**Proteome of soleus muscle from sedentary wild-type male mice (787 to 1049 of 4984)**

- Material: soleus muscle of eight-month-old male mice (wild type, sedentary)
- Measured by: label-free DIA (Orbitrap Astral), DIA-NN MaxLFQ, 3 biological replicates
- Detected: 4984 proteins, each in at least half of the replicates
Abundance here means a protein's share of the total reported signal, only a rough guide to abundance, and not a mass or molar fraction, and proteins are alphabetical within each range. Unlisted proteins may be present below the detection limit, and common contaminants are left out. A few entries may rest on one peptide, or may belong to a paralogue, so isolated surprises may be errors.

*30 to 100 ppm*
- Aamdc (Mth938 domain-containing protein) [Q8R0P4]
- Aars1 (Alanine--tRNA ligase, cytoplasmic) [Q8BGQ7]
- Abcb10 (ATP-binding cassette sub-family B member 10, mitochondrial) [Q9JI39]
- Abcb7 (Iron-sulfur clusters transporter ABCB7, mitochondrial) [Q61102]
- Abcb8 (Mitochondrial potassium channel ATP-binding subunit) [Q9CXJ4]
- Abhd11 (sn-1-specific diacylglycerol lipase ABHD11) [Q8K4F5]
- Acaa1a (3-ketoacyl-CoA thiolase A, peroxisomal) [Q921H8]
- Acadsb (Short/branched chain specific acyl-CoA dehydrogenase, mitochondrial) [Q9DBL1]
- Aco1 (Cytoplasmic aconitate hydratase) [P28271]
- Actr1a/Actr1b (Alpha-centractin) [P61164]
- Acyp1 (Acylphosphatase-1) [P56376]
- Afg2a (ATPase family gene 2 protein homolog A) [Q3UMC0]
- Afg3l2 (Mitochondrial inner membrane m-AAA protease component AFG3L2) [Q8JZQ2]
- Ahcy (Adenosylhomocysteinase) [P50247]
- Ahnak2 (AHNAK nucleoprotein 2) [A0A7N9VR94]
- Akr1a1 (Aldo-keto reductase family 1 member A1) [Q9JII6]
- Akr1b7 (Aldo-keto reductase family 1 member B7) [P21300]
- Akr1e2 (1,5-anhydro-D-fructose reductase) [Q9DCT1]
- Alad (Delta-aminolevulinic acid dehydratase) [P10518]
- Aldh7a1 (Alpha-aminoadipic semialdehyde dehydrogenase) [Q9DBF1]
- Alyref (THO complex subunit 4) [O08583]
- Angptl7 (Angiopoietin-related protein 7) [Q8R1Q3]
- Ank3/Ank2 (Ankyrin-3) [G5E8K5]
- Anxa1 (Annexin A1) [P10107]
- Anxa7 (Annexin A7) [Q07076]
- Aoc3 (Amine oxidase [copper-containing] 3) [O70423]
- Ap1b1/Ap2b1 (AP-1 complex subunit beta-1) [O35643]
- Apoa4 (Apolipoprotein A-IV) [P06728]
- Aprt (Adenine phosphoribosyltransferase) [P08030]
- Arl6ip5 (PRA1 family protein 3) [Q8R5J9]
- Arpc2 (Actin-related protein 2/3 complex subunit 2) [Q9CVB6]
- Arpp19/Ensa (cAMP-regulated phosphoprotein 19) [P56212]
- Art3 (Ecto-ADP-ribosyltransferase 3) [Q8R2G4]
- Atl2 (Atlastin-2) [Q6PA06]
- Bcam (Basal cell adhesion molecule) [Q9R069]
- Bckdha (2-oxoisovalerate dehydrogenase subunit alpha, mitochondrial) [P50136]
- Blvra (Biliverdin reductase A) [Q9CY64]
- Bnip3 (BCL2/adenovirus E1B 19 kDa protein-interacting protein 3) [O55003]
- Bphl (Serine hydrolase BPHL) [Q8R164]
- Bzw2 (eIF5-mimic protein 1) [Q91VK1]
- C1qbp (Complement component 1 Q subcomponent-binding protein, mitochondrial) [O35658]
- Ca1 (Carbonic anhydrase 1) [P13634]
- Cacnb2/Cacnb4/Cacnb1 (Voltage-dependent L-type calcium channel subunit beta-2) [Q8CC27]
- Camk2b/Camk2g (Calcium/calmodulin-dependent protein kinase type II subunit beta) [P28652]
- Capn1 (Calpain-1 catalytic subunit) [O35350]
- Cast (Calpastatin) [P51125]
- Cbr4 (3-oxoacyl-[acyl-carrier-protein] reductase) [Q91VT4]
- Cct2 (T-complex protein 1 subunit beta) [P80314]
- Cct3 (T-complex protein 1 subunit gamma) [P80318]
- Cct7 (T-complex protein 1 subunit eta) [P80313]
- Cdc42bpa (Serine/threonine-protein kinase MRCK alpha) [Q3UU96]
- Cilp2 (Cartilage intermediate layer protein 2) [D3Z7H8]
- Cisd2 (CDGSH iron-sulfur domain-containing protein 2) [Q9CQB5]
- Clptm1 (Putative lipid scramblase CLPTM1) [Q8VBZ3]
- Cma1 (Chymase) [P21844]
- Cmya5 (Cardiomyopathy-associated protein 5) [Q70KF4]
- Cobl (Protein cordon-bleu) [Q5NBX1]
- Col11a1 (Collagen alpha-1(XI) chain) [Q61245]
- Col18a1 (Collagen alpha-1(XVIII) chain) [P39061]
- Col5a2 (Collagen alpha-2(V) chain) [Q3U962]
- Comtd1 (Catechol O-methyltransferase domain-containing protein 1) [Q8BIG7]
- Cops7a (COP9 signalosome complex subunit 7a) [Q9CZ04]
- Coq5 (2-methoxy-6-polyprenyl-1,4-benzoquinol methylase, mitochondrial) [Q9CXI0]
- Cpa3 (Mast cell carboxypeptidase A) [P15089]
- Crip2 (Cysteine-rich protein 2) [Q9DCT8]
- Cse1l (Exportin-2) [Q9ERK4]
- Cul5 (Cullin-5) [Q9D5V5]
- Cutc (Copper homeostasis protein cutC homolog) [Q9D8X1]
- Ddx39a/Ddx39b (ATP-dependent RNA helicase DDX39A) [Q8VDW0]
- Ddx39b (Spliceosome RNA helicase Ddx39b) [Q9Z1N5]
- Ddx3y/Ddx3x (ATP-dependent RNA helicase DDX3Y) [Q62095]
- Ddx5 (Probable ATP-dependent RNA helicase DDX5) [Q61656]
- Dhdh (Trans-1,2-dihydrobenzene-1,2-diol dehydrogenase) [Q9DBB8]
- Dhrs11 (Dehydrogenase/reductase SDR family member 11) [Q3U0B3]
- Dnajc11 (DnaJ homolog subfamily C member 11) [Q5U458]
- Dnttip2 (Deoxynucleotidyltransferase terminal-interacting protein 2) [Q8R2M2]
- Dpt (Dermatopontin) [Q9QZZ6]
- Dpyd (Dihydropyrimidine dehydrogenase [NADP(+)]) [Q8CHR6]
- Dusp3 (Dual specificity protein phosphatase 3) [Q9D7X3]
- Dync1i2 (Cytoplasmic dynein 1 intermediate chain 2) [O88487]
- Dync1li1 (Cytoplasmic dynein 1 light intermediate chain 1) [Q8R1Q8]
- Ehbp1l1 (EH domain-binding protein 1-like protein 1) [Q99MS7]
- Ehd4 (EH domain-containing protein 4) [Q9EQP2]
- Eif2s1 (Eukaryotic translation initiation factor 2 subunit 1) [Q6ZWX6]
- Eif2s3x/Eif2s3y (Eukaryotic translation initiation factor 2 subunit 3, X-linked) [Q9Z0N1]
- Eif3e (Eukaryotic translation initiation factor 3 subunit E) [P60229]
- Eif3j1/Eif3j2 (Eukaryotic translation initiation factor 3 subunit J-A) [Q3UGC7]
- Eif4g1 (Eukaryotic translation initiation factor 4 gamma 1) [Q6NZJ6]
- Eif4h (Eukaryotic translation initiation factor 4H) [Q9WUK2]
- Emilin1 (EMILIN-1) [Q99K41]
- Epdr1 (Mammalian ependymin-related protein 1) [Q99M71]
- Ethe1 (Persulfide dioxygenase ETHE1, mitochondrial) [Q9DCM0]
- Exoc8 (Exocyst complex component 8) [Q6PGF7]
- F13a1 (Coagulation factor XIII A chain) [Q8BH61]
- Fahd1 (Oxaloacetate tautomerase FAHD1, mitochondrial) [Q8R0F8]
- Fbl (rRNA 2'-O-methyltransferase fibrillarin) [P35550]
- Fech (Ferrochelatase, mitochondrial) [P22315]
- Fis1 (Mitochondrial fission 1 protein) [Q9CQ92]
- Fitm2 (Acyl-coenzyme A diphosphatase FITM2) [P59266]
- Ganab (Neutral alpha-glucosidase AB) [Q8BHN3]
- Gdi1/Gdi2 (Rab GDP dissociation inhibitor alpha) [P50396]
- Ghitm (Growth hormone-inducible transmembrane protein) [Q91VC9]
- Glrx3 (Glutaredoxin-3) [Q9CQM9]
- Gps1 (COP9 signalosome complex subunit 1) [Q99LD4]
- Gpx4 (Phospholipid hydroperoxide glutathione peroxidase GPX4) [O70325]
- Grhpr (Glyoxylate reductase/hydroxypyruvate reductase) [Q91Z53]
- Gstz1 (Maleylacetoacetate isomerase) [Q9WVL0]
- Hagh (Hydroxyacylglutathione hydrolase, mitochondrial) [Q99KB8]
- Hint2 (Adenosine 5'-monophosphoramidase HINT2) [Q9D0S9]
- Hmgcl (Hydroxymethylglutaryl-CoA lyase, mitochondrial) [P38060]
- Hnrnpm (Heterogeneous nuclear ribonucleoprotein M) [Q9D0E1]
- Hnrnpu (Heterogeneous nuclear ribonucleoprotein U) [Q8VEK3]
- Hsdl2 (Hydroxysteroid dehydrogenase-like protein 2) [Q2TPA8]
- Hspa12b (Heat shock 70 kDa protein 12B) [Q9CZJ2]
- Ipo5 (Importin-5) [Q8BKC5]
- Itga7 (Integrin alpha-7) [Q61738]
- Itpa (Inosine triphosphate pyrophosphatase) [Q9D892]
- Jph1 (Junctophilin-1) [Q9ET80]
- Kng1 (Kininogen-1) [O08677]
- Kpnb1 (Importin subunit beta-1) [P70168]
- Kyat3 (Kynurenine--oxoglutarate transaminase 3) [Q71RI9]
- Lama4 (Laminin subunit alpha-4) [P97927]
- Lamb1 (Laminin subunit beta-1) [P02469]
- Lap3 (Cytosol aminopeptidase) [Q9CPY7]
- Lmo7 (LIM domain only 7) [E9PYF4]
- Lypla1 (Acyl-protein thioesterase 1) [P97823]
- Macroh2a1 (Core histone macro-H2A.1) [Q9QZQ8]
- Maob (Amine oxidase [flavin-containing] B) [Q8BW75]
- Map2k1 (Dual specificity mitogen-activated protein kinase kinase 1) [P31938]
- Map2k3/Map2k6 (Dual specificity mitogen-activated protein kinase kinase 3) [O09110]
- Map3k20 (Mitogen-activated protein kinase kinase kinase 20) [Q9ESL4]
- Mapk14 (Mitogen-activated protein kinase 14) [P47811]
- Mapt (Microtubule-associated protein tau) [P10637]
- Mccc1 (Methylcrotonoyl-CoA carboxylase subunit alpha, mitochondrial) [Q99MR8]
- Mcee (Methylmalonyl-CoA epimerase, mitochondrial) [Q9D1I5]
- Mcts1 (Malignant T-cell-amplified sequence 1) [Q9DB27]
- Mdp1 (Magnesium-dependent phosphatase 1) [Q9D967]
- Me3 (NADP-dependent malic enzyme, mitochondrial) [Q8BMF3]
- Mif (Macrophage migration inhibitory factor) [P34884]
- Mlip (Muscular LMNA-interacting protein) [Q5FW52]
- Mpst (3-mercaptopyruvate sulfurtransferase) [Q99J99]
- Mrpl17 (Large ribosomal subunit protein bL17m) [Q9D8P4]
- mt-Nd2 (NADH-ubiquinone oxidoreductase chain 2) [P03893]
- Mtdh (Protein LYRIC) [Q80WJ7]
- Mtnd4 (NADH-ubiquinone oxidoreductase chain 4) [P03911]
- Mtx1 (Metaxin-1) [P47802]
- Mtx2 (Metaxin-2) [O88441]
- Myh13 (Myosin, heavy polypeptide 13, skeletal muscle) [B1AR69]
- Mylk2 (Myosin light chain kinase 2, skeletal/cardiac muscle) [Q8VCR8]
- Myo18a (Unconventional myosin-XVIIIa) [Q9JMH9]
- Myo1c (Unconventional myosin-Ic) [Q9WTI7]
- Myoz3 (Myozenin-3) [Q8R4E4]
- Naxd (ATP-dependent (S)-NAD(P)H-hydrate dehydratase) [Q9CZ42]
- Ndufv3 (NADH dehydrogenase [ubiquinone] flavoprotein 3, mitochondrial) [Q8BK30]
- Nedd8 (Ubiquitin-like protein NEDD8) [P29595]
- Nfs1 (Cysteine desulfurase) [Q9Z1J3]
- Nit2 (Omega-amidase NIT2) [Q9JHW2]
- Nqo2 (Ribosyldihydronicotinamide dehydrogenase [quinone]) [Q9JI75]
- Oat (Ornithine aminotransferase, mitochondrial) [P29758]
- Opa1 (Dynamin-like GTPase OPA1, mitochondrial) [P58281]
- Oxa1l (Mitochondrial inner membrane protein OXA1L) [Q8BGA9]
- Pa2g4 (Proliferation-associated protein 2G4) [P50580]
- Pafah1b1 (Platelet-activating factor acetylhydrolase IB subunit beta) [P63005]
- Paics (Bifunctional phosphoribosylaminoimidazole carboxylase/phosphoribosylaminoimidazole succinocarboxamide synthetase) [Q9DCL9]
- Pbxip1 (Pre-B-cell leukemia transcription factor-interacting protein 1) [Q3TVI8]
- Pcbp1 (Poly(rC)-binding protein 1) [P60335]
- Pcbp2 (Poly(rC)-binding protein 2) [Q61990]
- Pcmt1 (Protein-L-isoaspartate(D-aspartate) O-methyltransferase) [P23506]
- Pcyt1a (Choline-phosphate cytidylyltransferase A) [P49586]
- Pdcd6ip (Programmed cell death 6-interacting protein) [Q9WU78]
- Pdia6 (Protein disulfide-isomerase A6) [Q922R8]
- Pdp1 ([Pyruvate dehydrogenase [acetyl-transferring]]-phosphatase 1, mitochondrial) [Q3UV70]
- Pdpr (Pyruvate dehydrogenase phosphatase regulatory subunit, mitochondrial) [Q7TSQ8]
- Pecam1 (Platelet endothelial cell adhesion molecule) [Q08481]
- Pfdn6 (Prefoldin subunit 6) [Q03958]
- Pfkfb1 (6-phosphofructo-2-kinase/fructose-2,6-bisphosphatase 1) [P70266]
- Pgam1 (Phosphoglycerate mutase 1) [Q9DBJ1]
- Phka1 (Phosphorylase b kinase regulatory subunit alpha, skeletal muscle isoform) [P18826]
- Pi4ka (Phosphatidylinositol 4-kinase alpha) [E9Q3L2]
- Plaa (Phospholipase A-2-activating protein) [P27612]
- Plin3 (Perilipin-3) [Q9DBG5]
- Pls3 (Plastin-3) [Q99K51]
- Pmm2 (Phosphomannomutase 2) [Q9Z2M7]
- Ppp1r12b (Protein phosphatase 1 regulatory subunit 12B) [Q8BG95]
- Ppp1r3a (Protein phosphatase 1 regulatory subunit 3A) [Q99MR9]
- Ppp1r7 (Protein phosphatase 1 regulatory subunit 7) [Q3UM45]
- Ppp2r2a (Serine/threonine-protein phosphatase 2A 55 kDa regulatory subunit B alpha isoform) [Q6P1F6]
- Ppp2r5a (Serine/threonine-protein phosphatase 2A 56 kDa regulatory subunit alpha isoform) [Q6PD03]
- Psma2 (Proteasome subunit alpha type-2) [P49722]
- Psma3 (Proteasome subunit alpha type-3) [O70435]
- Psmb1 (Proteasome subunit beta type-1) [O09061]
- Psmb5 (Proteasome subunit beta type-5) [O55234]
- Psmb6 (Proteasome subunit beta type-6) [Q60692]
- Psmd11 (26S proteasome non-ATPase regulatory subunit 11) [Q8BG32]
- Psmd12 (26S proteasome non-ATPase regulatory subunit 12) [Q9D8W5]
- Psmd2 (26S proteasome non-ATPase regulatory subunit 2) [Q8VDM4]
- Psmd6 (26S proteasome non-ATPase regulatory subunit 6) [Q99JI4]
- Psmd7 (26S proteasome non-ATPase regulatory subunit 7) [P26516]
- Psmd8 (26S proteasome non-ATPase regulatory subunit 8) [Q9CX56]
- Psme1 (Proteasome activator complex subunit 1) [P97371]
- Psme2 (Proteasome activator complex subunit 2) [P97372]
- Ptgr2 (Prostaglandin reductase 2) [Q8VDQ1]
- Ptgr3 (Prostaglandin reductase-3) [Q8BGC4]
- Pura (Transcriptional activator protein Pur-alpha) [P42669]
- Rab2a (Ras-related protein Rab-2A) [P53994]
- Rab3gap1 (Rab3 GTPase-activating protein catalytic subunit) [Q80UJ7]
- Rab5b (Ras-related protein Rab-5B) [P61021]
- Rab7a (Ras-related protein Rab-7a) [P51150]
- Rbm24/Rbm38 (RNA-binding protein 24) [D3Z4I3]
- Rbm3 (RNA-binding protein 3) [O89086]
- Romo1 (Reactive oxygen species modulator 1) [P60603]
- Rpl10 (Large ribosomal subunit protein uL16) [Q6ZWV3]
- Rpl11 (Large ribosomal subunit protein uL5) [Q9CXW4]
- Rpl18a (Large ribosomal subunit protein eL20) [P62717]
- Rpl21 (Large ribosomal subunit protein eL21) [O09167]
- Rpl22 (Large ribosomal subunit protein eL22) [P67984]
- Rpl36 (Large ribosomal subunit protein eL36) [P47964]
- Rps23 (Small ribosomal subunit protein uS12) [P62267]
- Rtcb (RNA-splicing ligase RtcB homolog) [Q99LF4]
- Sars1 (Serine--tRNA ligase, cytoplasmic) [P26638]
- Sccpdh (Saccharopine dehydrogenase-like oxidoreductase) [Q8R127]
- Scn4b (Sodium channel regulatory subunit beta-4) [Q7M729]
- Scrn3 (Secernin-3) [Q3TMH2]
- Serpinh1 (Serpin H1) [P19324]
- Sgcd (Delta-sarcoglycan) [P82347]
- Sgcg (Gamma-sarcoglycan) [P82348]
- Slc16a1 (Monocarboxylate transporter 1) [P53986]
- Slc25a22 (Mitochondrial glutamate carrier 1) [Q9D6M3]
- Slc44a2 (Choline transporter-like protein 2) [Q8BY89]
- Slc4a1 (Band 3 anion transport protein) [P04919]
- Snrpb (Small nuclear ribonucleoprotein-associated protein B) [P27048]
- Sorbs1 (Sorbin and SH3 domain-containing protein 1) [Q62417]
- Spryd4 (SPRY domain-containing protein 4) [Q91WK1]
- Sptan1 (Spectrin alpha chain, non-erythrocytic 1) [P16546]
- Ssbp1 (Single-stranded DNA-binding protein, mitochondrial) [Q9CYR0]
- Suox (Sulfite oxidase, mitochondrial) [Q8R086]
- Syncrip (Heterogeneous nuclear ribonucleoprotein Q) [Q7TMK9]
- Taco1 (Translational activator of cytochrome c oxidase 1) [Q8K0Z7]
- Taldo1 (Transaldolase) [Q93092]
- Tfam (Transcription factor A, mitochondrial) [P40630]
- Thbs1 (Thrombospondin-1) [P35441]
- Tln1/Tln2 (Talin-1) [P26039]
- Tln2 (Talin-2) [Q71LX4]
- Tmed9 (Transmembrane emp24 domain-containing protein 9) [Q99KF1]
- Tns1 (Tensin-1) [E9Q0S6]
- Tnxb (Tenascin XB) [A0A5F8MPH8]
- Tom1 (Target of Myb1 membrane trafficking protein) [O88746]
- Tomm20 (Mitochondrial import receptor subunit TOM20 homolog) [Q9DCC8]
- Tpm4 (Tropomyosin alpha-4 chain) [Q6IRU2]
- Trap1 (Heat shock protein 75 kDa, mitochondrial) [Q9CQN1]
- Tubb5/Tubb2a/Tubb2b/… (Tubulin beta-5 chain) [P99024]
- Tut7 (Terminal uridylyltransferase 7) [Q5BLK4]
- Twf2 (Twinfilin-2) [Q9Z0P5]
- Ube2l3 (Ubiquitin-conjugating enzyme E2 L3) [P68037]
- Ube2m (NEDD8-conjugating enzyme Ubc12) [P61082]
- Ube3a (Ubiquitin-protein ligase E3A) [O08759]
- Uggt1 (UDP-glucose:glycoprotein glucosyltransferase 1) [Q6P5E4]
- Unc45b (Protein unc-45 homolog B) [Q8CGY6]
- Usp5 (Ubiquitin carboxyl-terminal hydrolase 5) [P56399]
- Vat1 (Synaptic vesicle membrane protein VAT-1 homolog) [Q62465]
- Vps26a (Vacuolar protein sorting-associated protein 26A) [P40336]
- Vps35 (Vacuolar protein sorting-associated protein 35) [Q9EQH3]
- Ywhah (14-3-3 protein eta) [P68510]